PIN7 Auxin efflux carrier component 7, Arabidopsis thaliana [Q940Y5]

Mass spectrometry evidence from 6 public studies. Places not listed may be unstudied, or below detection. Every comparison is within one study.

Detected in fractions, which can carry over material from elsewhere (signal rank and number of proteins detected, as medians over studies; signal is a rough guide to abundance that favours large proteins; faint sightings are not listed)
- root, plasma membrane | #920 of 4800 (1 study)

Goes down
- cycloheximide (24 h) vs no cycloheximide (24 h), wild type, in 15-day-old Arabidopsis thaliana Col-0 seedlings grown on MS agar with 1% sucrose: quantified only in WT 24 h (n=5)
- carbon starvation vs control with carbon, in atg5 knockout, in Arabidopsis thaliana plants: quantified only in atg5 control (n=4)

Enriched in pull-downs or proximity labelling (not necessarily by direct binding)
- TurboID-YFP-LTI6b pull-down vs untagged rhm1-1 background, in streptavidin pull-downs from biotin-treated rhm1-1 mutant seedlings expressing TurboID-YFP-LTI6b vs streptavidin pull-downs from biotin-treated rhm1-1 mutant seedlings without TurboID construct: quantified only in LTI6b in rhm1-1 (n=3)
- TurboID-ROP6 pull-down vs TurboID-YFP alone, both mock-treated, in streptavidin pull-downs from 7-day-old Arabidopsis thaliana seedlings expressing TurboID-Venus-ROP6 vs streptavidin pull-downs from 7-day-old Arabidopsis thaliana seedlings expressing TurboID-YFP: quantified only in ROP6 mock (n=3)
- NRL5-miniTurbo pull-down vs promoter-only YFP-miniTurbo, both on control plates, in miniTurbo proximity-labelling pull-downs from Arabidopsis thaliana seedlings: 230× (n=6)
- NRL5-miniTurbo pull-down vs promoter-only YFP-miniTurbo, both under low water potential, in miniTurbo proximity-labelling pull-downs from Arabidopsis thaliana seedlings: 100× (n=4)
- NRL5 P335L-miniTurbo pull-down vs promoter-only YFP-miniTurbo, both on control plates, in miniTurbo proximity-labelling pull-downs from Arabidopsis thaliana seedlings: 170× (n=6)